== Drosophila melanogaster ND-SGDH – Complex I-SGDH ==

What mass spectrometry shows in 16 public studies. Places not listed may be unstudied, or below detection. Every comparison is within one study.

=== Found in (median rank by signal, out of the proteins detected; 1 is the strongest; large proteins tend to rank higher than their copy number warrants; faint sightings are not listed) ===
flight muscle; rank 180 of 2200 (1 study)
whole body; rank 290 of 4300 (2 studies, 280 to 310)
prepupa; rank 690 of 6900 (1 study)
larva; rank 780 of 5100 (2 studies, 570 to 990)
head; rank 940 of 5300 (3 studies, 540 to 1200)
testis; rank 1200 of 5700 (1 study)
midgut; rank 770 of 1400 (3 studies, 630 to 1100)

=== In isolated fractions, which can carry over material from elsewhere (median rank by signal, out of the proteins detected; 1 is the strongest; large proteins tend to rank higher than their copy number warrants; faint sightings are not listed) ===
L2-4 cells, final pellet; rank 350 of 3300 (1 study)
brain, mitochondria; rank 310 of 2000 (1 study)
L2-4 cells, membranes; rank 490 of 3900 (1 study)
L2-4 cells, soluble nuclear extract; rank 860 of 3800 (1 study)
Kc167 cells, nucleus; rank 860 of 3600 (1 study)
embryo, nucleus; rank 1000 of 3600 (1 study)

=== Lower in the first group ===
POLγ exonuclease-deficient mtDNA mutator vs tamas wild-type control — fat body of third instar Drosophila melanogaster larvae — 1.7x (n=4)
salm knockdown vs wild type — indirect flight muscles of adult Drosophila melanogaster — 3x (n=2)
POLγ exonuclease-deficient mtDNA mutator vs tamas wild-type control — whole third instar Drosophila melanogaster larvae — 2.3x (n=4)

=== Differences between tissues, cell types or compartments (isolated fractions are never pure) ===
jump muscle vs flight muscle — Drosophila melanogaster — 10x lower (n=2)